## Proteins in formalin-fixed paraffin-embedded human triple-negative breast cancer tumours [1-404 of 1214]

Archived formalin-fixed, paraffin-embedded tumour blocks from patients with triple-negative breast cancer were deparaffinised and extracted, and the proteins were measured by data-independent acquisition mass spectrometry. Triple-negative tumours lack oestrogen and progesterone receptors and HER2 amplification, so they cannot be treated with hormone or HER2-targeted therapy. Only blocks with at least half tumour cells were used, so surrounding stroma and blood also contribute. Values are pooled across the whole cohort, which the study split into two molecular groups.

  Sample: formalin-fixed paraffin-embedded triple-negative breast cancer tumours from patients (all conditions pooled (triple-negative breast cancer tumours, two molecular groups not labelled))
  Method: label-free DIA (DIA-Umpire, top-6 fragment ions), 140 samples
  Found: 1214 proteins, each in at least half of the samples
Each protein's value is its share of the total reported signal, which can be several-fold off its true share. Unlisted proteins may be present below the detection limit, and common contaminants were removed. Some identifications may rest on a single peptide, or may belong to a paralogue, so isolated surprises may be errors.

1. H4C1, Histone H4: 3.1%
2. VIM, Vimentin: 1.6%
3. H3C1, Histone H3.1: 1.4%
4. ALB, Albumin: 1.3%
5. PPIA, Peptidyl-prolyl cis-trans isomerase A: 1.2%
6. HBA1, Hemoglobin subunit alpha: 1.1%
7. ANXA5, Annexin A5: 0.93%
8. KRT19, Keratin, type I cytoskeletal 19: 0.92%
9. H1-2, Histone H1.2: 0.76%
10. COL6A3, Collagen alpha-3(VI) chain: 0.73%
11. TUBA1A, Tubulin alpha-1A chain: 0.71%
12. TUBB4A, Tubulin beta-4A chain: 0.69%
13. RPS9, Small ribosomal subunit protein uS4: 0.66%
14. RPS13, Small ribosomal subunit protein uS15: 0.66%
15. LUM, Lumican: 0.65%
16. H2BC13, Histone H2B type 1-L: 0.65%
17. H2BC12, Histone H2B type 1-K: 0.65%
18. TUBB2A, Tubulin beta-2A chain: 0.63%
19. TUBB6, Tubulin beta-6 chain: 0.63%
20. H1-5, Histone H1.5: 0.62%
21. TYMP, Thymidine phosphorylase: 0.62%
22. HBB, Hemoglobin subunit beta: 0.62%
23. HNRNPA2B1, Heterogeneous nuclear ribonucleoproteins A2/B1: 0.58%
24. RPS16, Small ribosomal subunit protein uS9: 0.57%
25. ATP5F1A, ATP synthase F(1) complex subunit alpha, mitochondrial: 0.55%
26. H2BC26, Histone H2B type 3-B: 0.51%
27. H1-1, Histone H1.1: 0.49%
28. COL1A1, Collagen alpha-1(I) chain: 0.49%
29. H2AC4, Histone H2A type 1-B/E: 0.48%
30. HSPA8, Heat shock cognate 71 kDa protein: 0.47%
31. HSPE1, 10 kDa heat shock protein, mitochondrial: 0.47%
32. TKT, Transketolase: 0.46%
33. FTL, Ferritin light chain: 0.46%
34. HBD, Hemoglobin subunit delta: 0.45%
35. GAPDH, Glyceraldehyde-3-phosphate dehydrogenase: 0.45%
36. LGALS3, Galectin-3: 0.45%
37. TUBB3, Tubulin beta-3 chain: 0.45%
38. GANAB, Neutral alpha-glucosidase AB: 0.42%
39. TUBA4A, Tubulin alpha-4A chain: 0.41%
40. RPL27A, Large ribosomal subunit protein uL15: 0.39%
41. ANXA1, Annexin A1: 0.39%
42. RPL8, Large ribosomal subunit protein uL2: 0.39%
43. HSPA1A, Heat shock 70 kDa protein 1A: 0.39%
44. CTSD, Cathepsin D: 0.39%
45. RPS3, Small ribosomal subunit protein uS3: 0.39%
46. ATP5F1B, ATP synthase F(1) complex subunit beta, mitochondrial: 0.36%
47. RPS20, Small ribosomal subunit protein uS10: 0.36%
48. CTSG, Cathepsin G: 0.36%, detected in 139 of 140
49. NONO, Non-POU domain-containing octamer-binding protein: 0.36%
50. RPSA, Small ribosomal subunit protein uS2: 0.35%
51. RPS4X, Small ribosomal subunit protein eS4, X isoform: 0.35%
52. PGK1, Phosphoglycerate kinase 1: 0.35%
53. RPL12, Large ribosomal subunit protein uL11: 0.35%
54. RPL10A, Large ribosomal subunit protein uL1: 0.35%
55. KRT7, Keratin, type II cytoskeletal 7: 0.34%, detected in 137 of 140
56. HSPB1, Heat shock protein beta-1: 0.33%
57. TPI1, Triosephosphate isomerase: 0.33%
58. DCN, Decorin: 0.33%
59. PRELP, Prolargin: 0.33%, detected in 139 of 140
60. H2AC21, Histone H2A type 2-B: 0.33%
61. CPA3, Mast cell carboxypeptidase A: 0.33%, detected in 135 of 140
62. HSPA2, Heat shock-related 70 kDa protein 2: 0.33%
63. TPP1, Tripeptidyl-peptidase 1: 0.32%
64. LMNA, Prelamin-A/C: 0.32%
65. RPL13, Large ribosomal subunit protein eL13: 0.32%
66. HSPA6, Heat shock 70 kDa protein 6: 0.32%
67. H1-6, Histone H1t: 0.32%
68. P62158: 0.31%
69. ANXA6, Annexin A6: 0.31%
70. RPS25, Small ribosomal subunit protein eS25: 0.31%
71. VTN, Vitronectin: 0.3%
72. IGHG1, Immunoglobulin heavy constant gamma 1: 0.3%
73. RPL22, Large ribosomal subunit protein eL22: 0.3%
74. H1-0, Histone H1.0: 0.3%
75. KRT8, Keratin, type II cytoskeletal 8: 0.3%
76. RPS11, Small ribosomal subunit protein uS17: 0.29%
77. RPS18, Small ribosomal subunit protein uS13: 0.29%
78. H2AX, Histone H2AX: 0.29%
79. NME1, Nucleoside diphosphate kinase A: 0.29%
80. ARPC4, Actin-related protein 2/3 complex subunit 4: 0.28%
81. HNRNPK, Heterogeneous nuclear ribonucleoprotein K: 0.28%
82. RPL7, Large ribosomal subunit protein uL30: 0.28%
83. RPL10, Large ribosomal subunit protein uL16: 0.28%
84. EEF1D, Elongation factor 1-delta: 0.28%
85. RPS14, Small ribosomal subunit protein uS11: 0.28%
86. RPS23, Small ribosomal subunit protein uS12: 0.27%
87. ALDOA, Fructose-bisphosphate aldolase A: 0.27%
88. H2BC20P, Putative histone H2B type 2-C: 0.26%
89. RPL6, Large ribosomal subunit protein eL6: 0.26%
90. RPL35A, Large ribosomal subunit protein eL33: 0.26%
91. RPS19, Small ribosomal subunit protein eS19: 0.25%
92. IGHG3, Immunoglobulin heavy constant gamma 3: 0.25%
93. PPIB, Peptidyl-prolyl cis-trans isomerase B: 0.25%
94. ALYREF, THO complex subunit 4: 0.25%
95. RPS10, Small ribosomal subunit protein eS10: 0.25%
96. HNRNPC, Heterogeneous nuclear ribonucleoproteins C1/C2: 0.25%
97. SNRPD1, Small nuclear ribonucleoprotein Sm D1: 0.25%
98. FAU, Ubiquitin-like FUBI-ribosomal protein eS30 fusion protein: 0.24%
99. RPS2, Small ribosomal subunit protein uS5: 0.24%
100. RACK1, Small ribosomal subunit protein RACK1: 0.24%
101. RPS26, Small ribosomal subunit protein eS26: 0.24%
102. APOA1, Apolipoprotein A-I: 0.24%
103. HNRNPM, Heterogeneous nuclear ribonucleoprotein M: 0.24%
104. HNRNPU, Heterogeneous nuclear ribonucleoprotein U: 0.24%
105. TAGLN2, Transgelin-2: 0.24%
106. SERPINA1, Alpha-1-antitrypsin: 0.24%
107. SERPINA3, Alpha-1-antichymotrypsin: 0.23%
108. HSPA5, Endoplasmic reticulum chaperone BiP: 0.23%
109. TPM3, Tropomyosin alpha-3 chain: 0.23%
110. ANXA2, Annexin A2: 0.23%
111. BGN, Biglycan: 0.23%
112. TPM4, Tropomyosin alpha-4 chain: 0.22%
113. PSMA1, Proteasome subunit alpha type-1: 0.22%
114. COL1A2, Collagen alpha-2(I) chain: 0.22%
115. S100A6, Protein S100-A6: 0.21%
116. SNRPD3, Small nuclear ribonucleoprotein Sm D3: 0.21%
117. RPS8, Small ribosomal subunit protein eS8: 0.21%
118. SERPINC1, Antithrombin-III: 0.21%
119. CTSB, Cathepsin B: 0.21%
120. PHB2, Prohibitin-2: 0.21%
121. PRDX2, Peroxiredoxin-2: 0.21%
122. RPS27A, Ubiquitin-ribosomal protein eS31 fusion protein: 0.2%
123. GSN, Gelsolin: 0.2%
124. PHB1, Prohibitin 1: 0.2%
125. TPM1, Tropomyosin alpha-1 chain: 0.2%
126. HSP90B1, Endoplasmin: 0.2%
127. CLIC1, Chloride intracellular channel protein 1: 0.2%
128. RPL27, Large ribosomal subunit protein eL27: 0.2%
129. EEF1G, Elongation factor 1-gamma: 0.2%
130. RAB11B, Ras-related protein Rab-11B: 0.2%
131. RPL13A, Large ribosomal subunit protein uL13: 0.19%
132. RPS3A, Small ribosomal subunit protein eS1: 0.19%, detected in 139 of 140
133. PSMA3, Proteasome subunit alpha type-3: 0.19%, detected in 139 of 140
134. RPS28, Small ribosomal subunit protein eS28: 0.19%
135. UBA1, Ubiquitin-like modifier-activating enzyme 1: 0.19%
136. APOE, Apolipoprotein E: 0.18%
137. HNRNPA1, Heterogeneous nuclear ribonucleoprotein A1: 0.18%
138. SFPQ, Splicing factor, proline- and glutamine-rich: 0.18%
139. MSN, Moesin: 0.18%
140. APRT, Adenine phosphoribosyltransferase: 0.18%
141. RPL31, Large ribosomal subunit protein eL31: 0.18%
142. H2BC1, Histone H2B type 1-A: 0.17%
143. IGHG4, Immunoglobulin heavy constant gamma 4: 0.17%
144. RPL24, Large ribosomal subunit protein eL24: 0.17%
145. DDX17, Probable ATP-dependent RNA helicase DDX17: 0.17%, detected in 139 of 140
146. PDIA3, Protein disulfide-isomerase A3: 0.17%
147. FGA, Fibrinogen alpha chain: 0.17%
148. RPL26, Large ribosomal subunit protein uL24: 0.16%
149. FGB, Fibrinogen beta chain: 0.16%
150. PHGDH, D-3-phosphoglycerate dehydrogenase: 0.16%, detected in 137 of 140
151. KRT18, Keratin, type I cytoskeletal 18: 0.16%, detected in 138 of 140
152. TALDO1, Transaldolase: 0.16%
153. HSPD1, 60 kDa heat shock protein, mitochondrial: 0.16%
154. COL6A1, Collagen alpha-1(VI) chain: 0.16%
155. HSD17B10, 3-hydroxyacyl-CoA dehydrogenase type-2: 0.15%
156. RPL4, Large ribosomal subunit protein uL4: 0.15%
157. P4HB, Protein disulfide-isomerase: 0.15%
158. LDHB, L-lactate dehydrogenase B chain: 0.15%
159. RPL34, Large ribosomal subunit protein eL34: 0.15%
160. RPL35, Large ribosomal subunit protein uL29: 0.14%, detected in 139 of 140
161. RPS15A, Small ribosomal subunit protein uS8: 0.14%
162. EEF2, Elongation factor 2: 0.14%, detected in 139 of 140
163. RPL21, Large ribosomal subunit protein eL21: 0.14%
164. VCP, Transitional endoplasmic reticulum ATPase: 0.14%
165. H2AZ1, Histone H2A.Z: 0.13%
166. LDHA, L-lactate dehydrogenase A chain: 0.13%
167. TTR, Transthyretin: 0.13%
168. HNRNPA3, Heterogeneous nuclear ribonucleoprotein A3: 0.13%, detected in 139 of 140
169. EIF5A2, Eukaryotic translation initiation factor 5A-2: 0.13%
170. RPL30, Large ribosomal subunit protein eL30: 0.13%
171. PKM, Pyruvate kinase PKM: 0.13%
172. RPS21, Small ribosomal subunit protein eS21: 0.13%
173. TXNDC5, Thioredoxin domain-containing protein 5: 0.13%
174. SSBP1, Single-stranded DNA-binding protein, mitochondrial: 0.13%
175. PGAM1, Phosphoglycerate mutase 1: 0.13%
176. PA2G4, Proliferation-associated protein 2G4: 0.13%
177. FN1, Fibronectin: 0.13%, detected in 136 of 140
178. RAN, GTP-binding nuclear protein Ran: 0.13%
179. S100A4, Protein S100-A4: 0.13%, detected in 139 of 140
180. PRDX1, Peroxiredoxin-1: 0.13%
181. SRSF3, Serine/arginine-rich splicing factor 3: 0.13%
182. PFN1, Profilin-1: 0.13%
183. MDH2, Malate dehydrogenase, mitochondrial: 0.12%
184. RPS7, Small ribosomal subunit protein eS7: 0.12%
185. RPL9, Large ribosomal subunit protein uL6: 0.12%
186. EEF1A1, Elongation factor 1-alpha 1: 0.12%
187. RPL7A, Large ribosomal subunit protein eL8: 0.12%
188. PGRMC1, Membrane-associated progesterone receptor component 1: 0.12%
189. SERPINH1, Serpin H1: 0.12%
190. POSTN, Periostin: 0.12%, detected in 137 of 140
191. NDUFA13, NADH dehydrogenase [ubiquinone] 1 alpha subcomplex subunit 13: 0.12%
192. PDCD6, Programmed cell death protein 6: 0.12%, detected in 139 of 140
193. GPI, Glucose-6-phosphate isomerase: 0.12%
194. HSP90AA1, Heat shock protein HSP 90-alpha: 0.12%, detected in 139 of 140
195. RPL15, Large ribosomal subunit protein eL15: 0.12%
196. TAGLN, Transgelin: 0.12%
197. S100A9, Protein S100-A9: 0.12%, detected in 139 of 140
198. LTF, Lactotransferrin: 0.12%, detected in 124 of 140
199. RPS29, Small ribosomal subunit protein uS14: 0.11%
200. MT-CO2, Cytochrome c oxidase subunit 2: 0.11%
201. HSP90AB1, Heat shock protein HSP 90-beta: 0.11%, detected in 139 of 140
202. ENO1, Alpha-enolase: 0.11%
203. RPL14, Large ribosomal subunit protein eL14: 0.11%
204. RPL5, Large ribosomal subunit protein uL18: 0.11%
205. VDAC2, Non-selective voltage-gated ion channel VDAC2: 0.11%
206. TBCA, Tubulin-specific chaperone A: 0.11%
207. SH3BGRL3, SH3 domain-binding glutamic acid-rich-like protein 3: 0.11%
208. LGALS1, Galectin-1: 0.11%, detected in 139 of 140
209. HINT1, Adenosine 5'-monophosphoramidase HINT1: 0.11%, detected in 139 of 140
210. CSTB, Cystatin-B: 0.11%
211. FTH1, Ferritin heavy chain: 0.11%
212. SNRNP70, U1 small nuclear ribonucleoprotein 70 kDa: 0.11%, detected in 138 of 140
213. SND1, Staphylococcal nuclease domain-containing protein 1: 0.11%, detected in 139 of 140
214. RPL23A, Large ribosomal subunit protein uL23: 0.11%
215. TPSB2, Tryptase beta-2: 0.11%, detected in 129 of 140
216. COX6C, Cytochrome c oxidase subunit 6C: 0.1%, detected in 139 of 140
217. YWHAG, 14-3-3 protein gamma: 0.1%
218. SLC25A5, ADP/ATP translocase 2: 0.1%, detected in 136 of 140
219. ACTN1, Alpha-actinin-1: 0.099%
220. MACROH2A1, Core histone macro-H2A.1: 0.099%, detected in 139 of 140
221. COL6A2, Collagen alpha-2(VI) chain: 0.098%, detected in 138 of 140
222. SLC25A4, ADP/ATP translocase 1: 0.097%, detected in 135 of 140
223. C4B, Complement C4-B: 0.097%, detected in 137 of 140
224. CMA1, Chymase: 0.097%, detected in 133 of 140
225. GDI2, Rab GDP dissociation inhibitor beta: 0.096%, detected in 138 of 140
226. ETFB, Electron transfer flavoprotein subunit beta: 0.096%, detected in 139 of 140
227. TF, Serotransferrin: 0.096%
228. LAP3, Cytosol aminopeptidase: 0.095%, detected in 139 of 140
229. DPYSL2, Dihydropyrimidinase-related protein 2: 0.094%
230. OGN, Mimecan: 0.093%, detected in 137 of 140
231. SRSF2, Serine/arginine-rich splicing factor 2: 0.093%, detected in 138 of 140
232. RAB2A, Ras-related protein Rab-2A: 0.093%
233. IGHA1, Immunoglobulin heavy constant alpha 1: 0.092%, detected in 139 of 140
234. KHSRP, Far upstream element-binding protein 2: 0.091%
235. CAPN1, Calpain-1 catalytic subunit: 0.09%
236. RAB2B, Ras-related protein Rab-2B: 0.09%
237. FBL, rRNA 2'-O-methyltransferase fibrillarin: 0.089%, detected in 137 of 140
238. HDGF, Hepatoma-derived growth factor: 0.089%
239. RPL29, Large ribosomal subunit protein eL29: 0.087%
240. PGRMC2, Membrane-associated progesterone receptor component 2: 0.087%
241. GLUD1, Glutamate dehydrogenase 1, mitochondrial: 0.086%
242. PSME2, Proteasome activator complex subunit 2: 0.086%, detected in 139 of 140
243. KCTD12, BTB/POZ domain-containing protein KCTD12: 0.086%
244. RPL3, Large ribosomal subunit protein uL3: 0.085%
245. PDIA6, Protein disulfide-isomerase A6: 0.085%
246. APCS, Serum amyloid P-component: 0.085%, detected in 139 of 140
247. RPN1, Dolichyl-diphosphooligosaccharide--protein glycosyltransferase subunit 1: 0.084%
248. CORO1B, Coronin-1B: 0.083%
249. PPA1, Inorganic pyrophosphatase: 0.082%, detected in 139 of 140
250. RPL17, Large ribosomal subunit protein uL22: 0.081%
251. TAGLN3, Transgelin-3: 0.081%
252. HSPA9, Stress-70 protein, mitochondrial: 0.081%, detected in 139 of 140
253. RBMX, RNA-binding motif protein, X chromosome: 0.081%
254. RPL18, Large ribosomal subunit protein eL18: 0.08%
255. CORO1A, Coronin-1A: 0.08%, detected in 139 of 140
256. CAVIN1, Caveolae-associated protein 1: 0.08%, detected in 139 of 140
257. THBS1, Thrombospondin-1: 0.079%, detected in 132 of 140
258. COL14A1, Collagen alpha-1(XIV) chain: 0.079%, detected in 126 of 140
259. H1-10, Histone H1.10: 0.079%, detected in 139 of 140
260. RPL23, Large ribosomal subunit protein uL14: 0.078%, detected in 139 of 140
261. CRYAB, Alpha-crystallin B chain: 0.078%, detected in 134 of 140
262. EIF4B, Eukaryotic translation initiation factor 4B: 0.078%, detected in 139 of 140
263. ASPH, Aspartyl/asparaginyl beta-hydroxylase: 0.077%, detected in 136 of 140
264. NCL, Nucleolin: 0.077%
265. ATP5PO, ATP synthase peripheral stalk subunit OSCP, mitochondrial: 0.076%
266. SRI, Sorcin: 0.076%
267. LGALS3BP, Galectin-3-binding protein: 0.076%
268. FLNA, Filamin-A: 0.075%
269. CAPZB, F-actin-capping protein subunit beta: 0.075%
270. ACTN4, Alpha-actinin-4: 0.075%
271. COX5B, Cytochrome c oxidase subunit 5B, mitochondrial: 0.075%
272. CD44, CD44 antigen: 0.075%, detected in 139 of 140
273. ARHGDIA, Rho GDP-dissociation inhibitor 1: 0.075%
274. PDIA4, Protein disulfide-isomerase A4: 0.074%, detected in 139 of 140
275. DDOST, Dolichyl-diphosphooligosaccharide--protein glycosyltransferase 48 kDa subunit: 0.074%
276. LCP1, Plastin-2: 0.073%, detected in 138 of 140
277. ORM1, Alpha-1-acid glycoprotein 1: 0.073%, detected in 134 of 140
278. DPT, Dermatopontin: 0.073%, detected in 138 of 140
279. ITIH2, Inter-alpha-trypsin inhibitor heavy chain H2: 0.072%, detected in 135 of 140
280. CAPG, Macrophage-capping protein: 0.071%
281. PRDX6, Peroxiredoxin-6: 0.071%, detected in 139 of 140
282. CRK, Adapter molecule crk: 0.071%, detected in 134 of 140
283. ANXA4, Annexin A4: 0.07%
284. APOA4, Apolipoprotein A-IV: 0.07%, detected in 131 of 140
285. PCBD1, Pterin-4-alpha-carbinolamine dehydratase: 0.07%, detected in 132 of 140
286. RPS6, Small ribosomal subunit protein eS6: 0.069%, detected in 138 of 140
287. FASN, Fatty acid synthase: 0.068%, detected in 127 of 140
288. PAFAH1B3, Platelet-activating factor acetylhydrolase IB subunit alpha1: 0.068%, detected in 139 of 140
289. ILF2, Interleukin enhancer-binding factor 2: 0.067%, detected in 138 of 140
290. ALDH9A1, 4-trimethylaminobutyraldehyde dehydrogenase: 0.067%, detected in 128 of 140
291. FUBP1, Far upstream element-binding protein 1: 0.067%, detected in 138 of 140
292. GAA, Lysosomal alpha-glucosidase: 0.067%
293. FBLN1, Fibulin-1: 0.066%, detected in 137 of 140
294. ECH1, Delta(3,5)-Delta(2,4)-dienoyl-CoA isomerase, mitochondrial: 0.066%, detected in 137 of 140
295. SRSF1, Serine/arginine-rich splicing factor 1: 0.066%
296. COX5A, Cytochrome c oxidase subunit 5A, mitochondrial: 0.066%
297. PARK7, Parkinson disease protein 7: 0.066%, detected in 139 of 140
298. KHDRBS1, KH domain-containing, RNA-binding, signal transduction-associated protein 1: 0.066%
299. PGAM2, Phosphoglycerate mutase 2: 0.065%
300. L1TD1, LINE-1 type transposase domain-containing protein 1: 0.065%
301. UGP2, UTP--glucose-1-phosphate uridylyltransferase: 0.065%
302. FABP4, Fatty acid-binding protein, adipocyte: 0.065%, detected in 117 of 140
303. RAB7A, Ras-related protein Rab-7a: 0.065%
304. PRKCSH, Glucosidase 2 subunit beta: 0.064%
305. RPLP0, Large ribosomal subunit protein uL10: 0.064%, detected in 138 of 140
306. DHX9, ATP-dependent RNA helicase A: 0.064%, detected in 136 of 140
307. DLST, Dihydrolipoyllysine-residue succinyltransferase component of 2-oxoglutarate dehydrogenase complex, mitochondrial: 0.063%
308. TPSD1, Tryptase delta: 0.063%, detected in 129 of 140
309. TSTD1, Thiosulfate:glutathione sulfurtransferase: 0.063%, detected in 139 of 140
310. MYL12B, Myosin regulatory light chain 12B: 0.063%
311. IPO4, Importin-4: 0.062%, detected in 138 of 140
312. HMGB1, High mobility group protein B1: 0.062%, detected in 138 of 140
313. TUFM, Elongation factor Tu, mitochondrial: 0.061%, detected in 139 of 140
314. TUBAL3, Tubulin alpha chain-like 3: 0.061%
315. TGFBI, Transforming growth factor-beta-induced protein ig-h3: 0.06%, detected in 138 of 140
316. NHERF1, Na(+)/H(+) exchange regulatory cofactor NHE-RF1: 0.06%, detected in 137 of 140
317. DDX5, Probable ATP-dependent RNA helicase DDX5: 0.059%, detected in 136 of 140
318. SOD3, Extracellular superoxide dismutase [Cu-Zn]: 0.059%, detected in 124 of 140
319. RAB1B, Ras-related protein Rab-1B: 0.059%
320. TRA2B, Transformer-2 protein homolog beta: 0.059%, detected in 138 of 140
321. HPX, Hemopexin: 0.059%
322. PSMB6, Proteasome subunit beta type-6: 0.059%, detected in 139 of 140
323. LYZ, Lysozyme C: 0.058%, detected in 138 of 140
324. CLU, Clusterin: 0.058%, detected in 138 of 140
325. VAT1, Synaptic vesicle membrane protein VAT-1 homolog: 0.058%, detected in 139 of 140
326. CFL1, Cofilin-1: 0.058%, detected in 139 of 140
327. CTSC, Dipeptidyl peptidase 1: 0.058%, detected in 122 of 140
328. CALU, Calumenin: 0.057%
329. YBX1, Y-box-binding protein 1: 0.057%, detected in 137 of 140
330. HNRNPD, Heterogeneous nuclear ribonucleoprotein D0: 0.056%
331. PEA15, Astrocytic phosphoprotein PEA-15: 0.056%, detected in 138 of 140
332. ARPC5, Actin-related protein 2/3 complex subunit 5: 0.056%, detected in 129 of 140
333. ATP5IF1, ATPase inhibitor, mitochondrial: 0.056%
334. HP1BP3, Heterochromatin protein 1-binding protein 3: 0.056%
335. SET, Protein SET: 0.055%, detected in 135 of 140
336. STMN1, Stathmin: 0.055%, detected in 138 of 140
337. CS, Citrate synthase, mitochondrial: 0.055%
338. RPL11, Large ribosomal subunit protein uL5: 0.055%
339. RPL28, Large ribosomal subunit protein eL28: 0.054%
340. EIF4A1, Eukaryotic initiation factor 4A-I: 0.054%, detected in 135 of 140
341. PSMB4, Proteasome subunit beta type-4: 0.054%, detected in 137 of 140
342. HADHB, Trifunctional enzyme subunit beta, mitochondrial: 0.054%
343. RPL18A, Large ribosomal subunit protein eL20: 0.053%
344. HLA-B, HLA class I histocompatibility antigen, B alpha chain: 0.053%, detected in 137 of 140
345. ENO2, Gamma-enolase: 0.053%
346. RAC3, Ras-related C3 botulinum toxin substrate 3: 0.053%, detected in 134 of 140
347. PGLS, 6-phosphogluconolactonase: 0.053%
348. SERPINB1, Leukocyte elastase inhibitor: 0.053%
349. FKBP1A, Peptidyl-prolyl cis-trans isomerase FKBP1A: 0.053%, detected in 137 of 140
350. TSN, Translin: 0.053%, detected in 135 of 140
351. RCC1, Regulator of chromosome condensation: 0.053%, detected in 138 of 140
352. PLIN1, Perilipin-1: 0.052%, detected in 114 of 140
353. PYGB, Glycogen phosphorylase, brain form: 0.052%, detected in 137 of 140
354. MPO, Myeloperoxidase: 0.052%, detected in 131 of 140
355. CCT3, T-complex protein 1 subunit gamma: 0.052%, detected in 138 of 140
356. UFC1, Ubiquitin-fold modifier-conjugating enzyme 1: 0.052%, detected in 136 of 140
357. SHMT2, Serine hydroxymethyltransferase, mitochondrial: 0.052%, detected in 128 of 140
358. HLA-C, HLA class I histocompatibility antigen, C alpha chain: 0.052%, detected in 137 of 140
359. DPYSL3, Dihydropyrimidinase-related protein 3: 0.052%, detected in 138 of 140
360. C3, Complement C3: 0.051%, detected in 139 of 140
361. CFL2, Cofilin-2: 0.051%, detected in 138 of 140
362. HMGB2, High mobility group protein B2: 0.051%, detected in 130 of 140
363. ITIH1, Inter-alpha-trypsin inhibitor heavy chain H1: 0.051%, detected in 136 of 140
364. ATP5F1D, ATP synthase F(1) complex subunit delta, mitochondrial: 0.05%
365. PSMB8, Proteasome subunit beta type-8: 0.05%, detected in 135 of 140
366. CYCS, Cytochrome c: 0.05%, detected in 138 of 140
367. HBG1, Hemoglobin subunit gamma-1: 0.05%, detected in 137 of 140
368. XRCC5, X-ray repair cross-complementing protein 5: 0.05%
369. IQGAP1, Ras GTPase-activating-like protein IQGAP1: 0.05%, detected in 135 of 140
370. HLA-A, HLA class I histocompatibility antigen, A alpha chain: 0.05%, detected in 137 of 140
371. SRSF7, Serine/arginine-rich splicing factor 7: 0.05%, detected in 139 of 140
372. DARS1, Aspartate--tRNA ligase, cytoplasmic: 0.05%, detected in 132 of 140
373. ARPC3, Actin-related protein 2/3 complex subunit 3: 0.05%
374. S100A8, Protein S100-A8: 0.049%, detected in 118 of 140
375. PGAM4, Probable phosphoglycerate mutase 4: 0.049%
376. GAPDHS, Glyceraldehyde-3-phosphate dehydrogenase, testis-specific: 0.049%, detected in 107 of 140
377. STOM, Stomatin: 0.049%, detected in 139 of 140
378. COL12A1, Collagen alpha-1(XII) chain: 0.049%, detected in 131 of 140
379. FSCN1, Fascin: 0.049%, detected in 133 of 140
380. NUCB1, Nucleobindin-1: 0.048%, detected in 139 of 140
381. ILF3, Interleukin enhancer-binding factor 3: 0.048%, detected in 132 of 140
382. RBM3, RNA-binding protein 3: 0.048%
383. RAB6A, Ras-related protein Rab-6A: 0.047%
384. LSP1, Lymphocyte-specific protein 1: 0.047%, detected in 118 of 140
385. TCP1, T-complex protein 1 subunit alpha: 0.047%, detected in 137 of 140
386. LMNB2, Lamin-B2: 0.047%, detected in 136 of 140
387. CAPS, Calcyphosin: 0.047%, detected in 99 of 140
388. CHCHD2P9, Putative coiled-coil-helix-coiled-coil-helix domain-containing protein CHCHD2P9, mitochondrial: 0.047%, detected in 123 of 140
389. IDH2, Isocitrate dehydrogenase [NADP], mitochondrial: 0.047%, detected in 132 of 140
390. MFAP4, Microfibril-associated glycoprotein 4: 0.047%, detected in 125 of 140
391. MYH4, Myosin-4: 0.047%, detected in 130 of 140
392. HSP90AB3P, Putative heat shock protein HSP 90-beta-3: 0.046%, detected in 133 of 140
393. IGKV3-11, Immunoglobulin kappa variable 3-11: 0.046%, detected in 126 of 140
394. PSMB1, Proteasome subunit beta type-1: 0.046%, detected in 136 of 140
395. RHOA, Transforming protein RhoA: 0.046%, detected in 139 of 140
396. PSMB5, Proteasome subunit beta type-5: 0.046%, detected in 129 of 140
397. HNRNPAB, Heterogeneous nuclear ribonucleoprotein A/B: 0.046%
398. RTCB, RNA-splicing ligase RtcB homolog: 0.046%, detected in 137 of 140
399. LSM3, U6 snRNA-associated Sm-like protein LSm3: 0.046%, detected in 139 of 140
400. ANP32A, Acidic leucine-rich nuclear phosphoprotein 32 family member A: 0.045%, detected in 139 of 140
401. EPHX1, Epoxide hydrolase 1: 0.045%, detected in 136 of 140
402. SARNP, SAP domain-containing ribonucleoprotein: 0.045%, detected in 139 of 140
403. MAPK1, Mitogen-activated protein kinase 1: 0.045%, detected in 138 of 140
404. EHD2, EH domain-containing protein 2: 0.045%, detected in 128 of 140

Histones, vimentin and tubulins are among the most abundant proteins, as expected for a cellular, nucleus-rich tissue extract, with the epithelial keratin KRT19 also high. Collagens, lumican, albumin and haemoglobins show that tumour stroma and blood are part of each sample.